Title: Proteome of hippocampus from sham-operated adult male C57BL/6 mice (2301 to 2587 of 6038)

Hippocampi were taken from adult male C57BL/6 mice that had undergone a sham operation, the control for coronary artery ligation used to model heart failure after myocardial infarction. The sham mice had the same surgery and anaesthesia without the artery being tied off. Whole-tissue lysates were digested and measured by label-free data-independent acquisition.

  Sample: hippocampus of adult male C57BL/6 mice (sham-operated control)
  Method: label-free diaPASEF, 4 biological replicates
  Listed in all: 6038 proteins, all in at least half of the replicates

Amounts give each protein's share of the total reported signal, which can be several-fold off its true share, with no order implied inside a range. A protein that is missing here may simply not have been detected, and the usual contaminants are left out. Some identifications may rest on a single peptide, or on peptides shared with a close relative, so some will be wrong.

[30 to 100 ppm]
  Aarsd1 (Alanyl-tRNA editing protein Aarsd1)
  Abce1 (ATP-binding cassette sub-family E member 1)
  Abcf2 (ATP-binding cassette sub-family F member 2)
  Abcg2 (Broad substrate specificity ATP-binding cassette transporter ABCG2)
  Acads (Short-chain specific acyl-CoA dehydrogenase, mitochondrial)
  Acadvl (Very long-chain specific acyl-CoA dehydrogenase, mitochondrial)
  Acbd6 (Acyl-CoA-binding domain-containing protein 6)
  Acsl3 (Fatty acid CoA ligase Acsl3)
  Acss2 (Acetyl-coenzyme A synthetase, cytoplasmic)
  Actl6a (Actin-like protein 6A)
  Adap2 (Arf-GAP with dual PH domain-containing protein 2)
  Adissp (Adipose-secreted signaling protein)
  Adsl (Adenylosuccinate lyase)
  Ajm1 (Apical junction component 1 homolog)
  Akr1e2 (1,5-anhydro-D-fructose reductase)
  Aldh18a1 (Delta-1-pyrroline-5-carboxylate synthase)
  Alyref (THO complex subunit 4)
  Anp32b (Acidic leucine-rich nuclear phosphoprotein 32 family member B)
  Apeh (Acylamino-acid-releasing enzyme)
  Arfgef2 (Brefeldin A-inhibited guanine nucleotide-exchange protein 2)
  Arl5a (ADP-ribosylation factor-like protein 5A)
  Armc6 (Armadillo repeat-containing protein 6)
  Armc8 (Armadillo repeat-containing protein 8)
  Arpc1b (Actin-related protein 2/3 complex subunit 1B)
  Arpin (Arpin)
  Atat1 (Alpha-tubulin N-acetyltransferase 1)
  Atg7 (Ubiquitin-like modifier-activating enzyme ATG7)
  Atl3 (Atlastin-3)
  Bag5 (BAG family molecular chaperone regulator 5)
  Bcas3 (BCAS3 microtubule associated cell migration factor)
  Brinp1 (BMP/retinoic acid-inducible neural-specific protein 1)
  Btf3l4 (Transcription factor BTF3 homolog 4)
  Cacna1a (Voltage-dependent P/Q-type calcium channel subunit alpha-1A)
  Cacnb1 (Voltage-dependent L-type calcium channel subunit beta-1)
  Cacnb4 (Voltage-dependent L-type calcium channel subunit beta-4)
  Camkk1 (Calcium/calmodulin-dependent protein kinase kinase 1)
  Camsap3 (Calmodulin-regulated spectrin-associated protein 3)
  Cd38 (ADP-ribosyl cyclase/cyclic ADP-ribose hydrolase 1)
  Cdk14 (Cyclin-dependent kinase 14)
  Cep170 (Centrosomal protein of 170 kDa)
  Cep170b (Centrosomal protein of 170 kDa protein B)
  Cers1 (Ceramide synthase 1)
  Chmp2a (Charged multivesicular body protein 2a)
  Chmp6 (Charged multivesicular body protein 6)
  Chordc1 (Cysteine and histidine-rich domain-containing protein 1)
  Chp1 (Calcineurin B homologous protein 1)
  Chrm1 (Muscarinic acetylcholine receptor M1)
  Ckap4 (Cytoskeleton-associated protein 4)
  Cldn12 (Claudin-12)
  Clint1 (Clathrin interactor 1)
  Clmn (Calmin)
  Cmbl (Carboxymethylenebutenolidase homolog)
  Commd1 (COMM domain-containing protein 1)
  Commd10 (COMM domain-containing protein 10)
  Coq6 (Ubiquinone biosynthesis monooxygenase COQ6, mitochondrial)
  Cpped1 (Serine/threonine-protein phosphatase CPPED1)
  Cryzl2 (Quinone oxidoreductase-like protein 2)
  Csnk1a1 (Casein kinase I isoform alpha)
  Csnk1g3 (Casein kinase I isoform gamma-3)
  Csnk2b (Casein kinase II subunit beta)
  Ctnnd2 (Catenin delta-2)
  Cul4a (Cullin-4A)
  Cul4b (Cullin-4B)
  Dagla (Diacylglycerol lipase-alpha)
  Dcaf7 (DDB1- and CUL4-associated factor 7)
  Dcakd (Dephospho-CoA kinase domain-containing protein)
  Ddx42 (ATP-dependent RNA helicase DDX42)
  Dgke (Diacylglycerol kinase epsilon)
  Dhrs13 (Dehydrogenase/reductase SDR family member 13)
  Dhrs7b (Dehydrogenase/reductase SDR family member 7B)
  Diras1 (GTP-binding protein Di-Ras1)
  Dnaja4 (DnaJ homolog subfamily A member 4)
  Dnajb2 (DnaJ homolog subfamily B member 2)
  Dnm2 (Dynamin-2)
  Dtymk (Thymidylate kinase)
  Eci2 (Enoyl-CoA delta isomerase 2)
  Eci3 (Enoyl-CoA delta isomerase 3, peroxisomal)
  Edf1 (Endothelial differentiation-related factor 1)
  Eif1b (Eukaryotic translation initiation factor 1b)
  Eif2b4 (Translation initiation factor eIF2B subunit delta)
  Eif4g3 (Eukaryotic translation initiation factor 4 gamma 3)
  Eif5a2 (Eukaryotic translation initiation factor 5A-2)
  Eif6 (Eukaryotic translation initiation factor 6)
  Emc1 (ER membrane protein complex subunit 1)
  Emc2 (ER membrane protein complex subunit 2)
  Emc3 (ER membrane protein complex subunit 3)
  Eml2 (Echinoderm microtubule-associated protein-like 2)
  Epha5 (Ephrin type-A receptor 5)
  Ephx1 (Epoxide hydrolase 1)
  Erbb4 (Receptor tyrosine-protein kinase erbB-4)
  Ermp1 (Endoplasmic reticulum metallopeptidase 1)
  Exog (Nuclease EXOG, mitochondrial)
  Faf2 (FAS-associated factor 2)
  Fam136a (Protein FAM136A)
  Fbxo41 (F-box only protein 41)
  Fkbp1b (Peptidyl-prolyl cis-trans isomerase FKBP1B)
  Fnbp1 (Formin-binding protein 1)
  Ftl1 (Ferritin light chain 1)
  Gabrb1 (Gamma-aminobutyric acid receptor subunit beta-1)
  Galk1 (Galactokinase)
  Galnt2 (Polypeptide N-acetylgalactosaminyltransferase 2)
  Glg1 (Golgi apparatus protein 1)
  Gng13 (Guanine nucleotide-binding protein G(I)/G(S)/G(O) subunit gamma-13)
  Gng5 (Guanine nucleotide-binding protein G(I)/G(S)/G(O) subunit gamma-5)
  Golga7 (Golgin subfamily A member 7)
  GOLGA7B (Golgin subfamily A member 7B)
  Grpel1 (GrpE protein homolog 1, mitochondrial)
  Hcfc1 (Host cell factor 1)
  Hcn1 (Potassium/sodium hyperpolarization-activated cyclic nucleotide-gated channel 1)
  Hdac1 (Histone deacetylase 1)
  Hdlbp (Vigilin)
  Higd1a (HIG1 domain family member 1A, mitochondrial)
  Hmga1 (High mobility group protein HMG-I/HMG-Y)
  Hmgcs1 (Hydroxymethylglutaryl-CoA synthase, cytoplasmic)
  Hmox2 (Heme oxygenase 2)
  Hnrnpll (Heterogeneous nuclear ribonucleoprotein L-like)
  Homer3 (Homer protein homolog 3)
  Hook3 (Protein Hook homolog 3)
  Hspb1 (Heat shock protein beta-1)
  Idi1 (Isopentenyl-diphosphate Delta-isomerase 1)
  Ier3ip1 (Immediate early response 3-interacting protein 1)
  Kcna2 (Potassium voltage-gated channel subfamily A member 2)
  Kcnab1 (Voltage-gated potassium channel subunit beta-1)
  Kif5a (Kinesin heavy chain isoform 5A)
  Kifbp (KIF-binding protein)
  Klc1 (Kinesin light chain 1)
  Kpna6 (Importin subunit alpha-7)
  Lamtor1 (Ragulator complex protein LAMTOR1)
  Lin7c (Protein lin-7 homolog C)
  Llgl1 (Lethal(2) giant larvae protein homolog 1)
  Lrrc4b (Leucine-rich repeat-containing protein 4B)
  Lsm4 (U6 snRNA-associated Sm-like protein LSm4)
  Lsm6 (U6 snRNA-associated Sm-like protein LSm6)
  Magi2 (Membrane-associated guanylate kinase, WW and PDZ domain-containing protein 2)
  Mapk8 (Mitogen-activated protein kinase 8)
  Mapk8ip3 (C-Jun-amino-terminal kinase-interacting protein 3)
  Mark4 (MAP/microtubule affinity-regulating kinase 4)
  Mboat7 (Membrane-bound acylglycerophosphatidylinositol O-acyltransferase MBOAT7)
  Mcm3ap (Germinal-center associated nuclear protein)
  Me2 (NAD-dependent malic enzyme, mitochondrial)
  Mettl26 (Methyltransferase-like 26)
  Mfn2 (Mitofusin-2)
  Mical3 ([F-actin]-monooxygenase MICAL3)
  Micos13 (MICOS complex subunit MIC13)
  Mrpl41 (Large ribosomal subunit protein mL41)
  Mrpl54 (Large ribosomal subunit protein mL54)
  Mtatp6 (ATP synthase F(0) complex subunit a)
  Mtmr12 (Myotubularin-related protein 12)
  Mtmr2 (Phosphatidylinositol-3,5-bisphosphate 3-phosphatase MTMR2)
  Mtmr9 (Myotubularin-related protein 9)
  Nck2 (Cytoplasmic protein NCK2)
  Ncln (BOS complex subunit NCLN)
  Ndufaf4 (NADH dehydrogenase [ubiquinone] 1 alpha subcomplex assembly factor 4)
  Ndufs6 (NADH dehydrogenase [ubiquinone] iron-sulfur protein 6, mitochondrial)
  Ndufv3 (NADH dehydrogenase [ubiquinone] flavoprotein 3, mitochondrial)
  Nectin1 (Nectin-1)
  Nfix (Nuclear factor 1 X-type)
  Nlgn2 (Neuroligin-2)
  Nme3 (Nucleoside diphosphate kinase 3)
  Nmral1 (NmrA-like family domain-containing protein 1)
  Nolc1 (Nucleolar and coiled-body phosphoprotein 1)
  Nrp1 (Neuropilin-1)
  Nt5c (5'(3')-deoxyribonucleotidase, cytosolic type)
  Nudt10/Nudt11 (Diphosphoinositol polyphosphate phosphohydrolase 3-alpha)
  Os9 (Protein OS-9)
  P2ry12 (P2Y purinoceptor 12)
  Pabpn1 (Polyadenylate-binding protein 2)
  Pcbp3 (Poly(rC)-binding protein 3)
  Pgm3 (Phosphoacetylglucosamine mutase)
  Phf5a (PHD finger-like domain-containing protein 5A)
  Pik3r4 (Phosphoinositide 3-kinase regulatory subunit 4)
  Pithd1 (PITH domain-containing protein 1)
  Plin3 (Perilipin-3)
  Plxnb1 (Plexin-B1)
  Porcn (Protein-serine O-palmitoleoyltransferase porcupine)
  Ppm1f (Protein phosphatase 1F)
  Ppp2r1b (Serine/threonine-protein phosphatase 2A 65 kDa regulatory subunit A beta isoform)
  Ppp2r2d (Serine/threonine-protein phosphatase 2A 55 kDa regulatory subunit B delta isoform)
  Ppp6c (Serine/threonine-protein phosphatase 6 catalytic subunit)
  Prkar1b (cAMP-dependent protein kinase type I-beta regulatory subunit)
  Prodh (Proline dehydrogenase 1, mitochondrial)
  Prr7 (Proline-rich protein 7)
  Ptgr2 (Prostaglandin reductase 2)
  Ptpn23 (Tyrosine-protein phosphatase non-receptor type 23)
  Ptpn9 (Tyrosine-protein phosphatase non-receptor type 9)
  Purg (Purine-rich element-binding protein gamma)
  Qrsl1 (Glutamyl-tRNA(Gln) amidotransferase subunit A, mitochondrial)
  Qtrt1 (Queuine tRNA-ribosyltransferase catalytic subunit 1)
  Rab11fip2 (Rab11 family-interacting protein 2)
  Rab22a (Ras-related protein Rab-22A)
  Rab23 (Ras-related protein Rab-23)
  Rab27b (Ras-related protein Rab-27B)
  Rab30 (Ras-related protein Rab-30)
  Rab31 (Ras-related protein Rab-31)
  Rab33b (Ras-related protein Rab-33B)
  Rab4b (Ras-related protein Rab-4B)
  Rab8a (Ras-related protein Rab-8A)
  Rabep1 (Rab GTPase-binding effector protein 1)
  Ralbp1 (RalA-binding protein 1)
  Ranbp9 (Ran-binding protein 9)
  Rbm3 (RNA-binding protein 3)
  Rcan1 (Calcipressin-1)
  Rcc2 (Protein RCC2)
  Rcn2 (Reticulocalbin-2)
  Reep1 (Receptor expression-enhancing protein 1)
  Retreg2 (Reticulophagy regulator 2)
  Rgs7bp (Regulator of G-protein signaling 7-binding protein)
  Rin1 (Ras and Rab interactor 1)
  Rmdn3 (Regulator of microtubule dynamics protein 3)
  Rpl23 (Large ribosomal subunit protein uL14)
  Rpl31 (Large ribosomal subunit protein eL31)
  Rpl36a (Large ribosomal subunit protein eL42)
  Rps24 (Small ribosomal subunit protein eS24)
  Rps27l (Small ribosomal subunit protein eS27-like)
  Rraga (Ras-related GTP-binding protein A)
  Rragc (Ras-related GTP-binding protein C)
  Rtn4ip1 (NAD(P)H oxidoreductase RTN4IP1, mitochondrial)
  Rundc3a (RUN domain-containing protein 3A)
  S100a13 (Protein S100-A13)
  S100b (Protein S100-B)
  S1pr1 (Sphingosine 1-phosphate receptor 1)
  Sae1 (SUMO-activating enzyme subunit 1)
  Scn1b (Sodium channel regulatory subunit beta-1)
  Sco2 (Protein SCO2 homolog, mitochondrial)
  Scrn3 (Secernin-3)
  Sec31a (Protein transport protein Sec31A)
  Selenoi (Ethanolaminephosphotransferase 1)
  Serac1 (Protein SERAC1)
  Serpina1d (Alpha-1-antitrypsin 1-4)
  Serpina3k (Serine protease inhibitor A3K)
  Sf3b1 (Splicing factor 3B subunit 1)
  Sft2d2 (Vesicle transport protein SFT2B)
  Sh3glb1 (Endophilin-B1)
  Shroom2 (Protein Shroom2)
  Slc14a1 (Urea transporter 1)
  Slc4a10 (Sodium-driven chloride bicarbonate exchanger)
  Slc7a11 (Cystine/glutamate transporter)
  Slk (STE20-like serine/threonine-protein kinase)
  Sms (Spermine synthase)
  Snrpa1 (U2 small nuclear ribonucleoprotein A')
  Snta1 (Alpha-1-syntrophin)
  Snx5 (Sorting nexin-5)
  Sqstm1 (Sequestosome-1)
  Srgap2 (SLIT-ROBO Rho GTPase-activating protein 2)
  Srsf10 (Serine/arginine-rich splicing factor 10)
  Srsf6 (Serine/arginine-rich splicing factor 6)
  Ssbp1 (Single-stranded DNA-binding protein, mitochondrial)
  Ssr4 (Translocon-associated protein subunit delta)
  Stim1 (Stromal interaction molecule 1)
  Stim2 (Stromal interaction molecule 2)
  Stk25 (Serine/threonine-protein kinase 25)
  Stoml2 (Stomatin-like protein 2, mitochondrial)
  Sult4a1 (Sulfotransferase 4A1)
  Syn3 (Synapsin-3)
  Sypl1 (Synaptophysin-like protein 1)
  Syt2 (Synaptotagmin-2)
  Tcerg1 (Transcription elongation regulator 1)
  Tcf20 (Transcription factor 20)
  Tenm2 (Teneurin-2)
  Tfrc (Transferrin receptor protein 1)
  Tm9sf2 (Transmembrane 9 superfamily member 2)
  Tma7 (Translation machinery-associated protein 7)
  Tmed9 (Transmembrane emp24 domain-containing protein 9)
  Tmem50b (Transmembrane protein 50B)
  Tmem9b (Transmembrane protein 9B)
  Tnfaip8l3 (Tumor necrosis factor alpha-induced protein 8-like protein 3)
  Tomm40l (Mitochondrial import receptor subunit TOM40B)
  Tpm4 (Tropomyosin alpha-4 chain)
  Tra2b (Transformer-2 protein homolog beta)
  Trappc2l (Trafficking protein particle complex subunit 2-like protein)
  Trim9 (E3 ubiquitin-protein ligase TRIM9)
  Trmt112 (Multifunctional methyltransferase subunit TRM112-like protein)
  Ttc39c (Tetratricopeptide repeat protein 39C)
  U2af1 (Splicing factor U2AF 35 kDa subunit)
  Uap1l1 (UDP-N-acetylhexosamine pyrophosphorylase-like protein 1)
  Ube2d1 (Ubiquitin-conjugating enzyme E2 D1)
  Ubr4 (E3 ubiquitin-protein ligase UBR4)
  Uchl5 (Ubiquitin carboxyl-terminal hydrolase isozyme L5)
  Vamp7 (Vesicle-associated membrane protein 7)
  Vbp1 (Prefoldin subunit 3)
  Vps11 (Vacuolar protein sorting-associated protein 11 homolog)
  Vps50 (Syndetin)
  Vti1a (Vesicle transport through interaction with t-SNAREs homolog 1A)
  Wasf3 (Actin-binding protein WASF3)
  Wdfy3 (WD repeat and FYVE domain-containing protein 3)
  Wipf2 (WAS/WASL-interacting protein family member 2)
  Zfr (Zinc finger RNA-binding protein)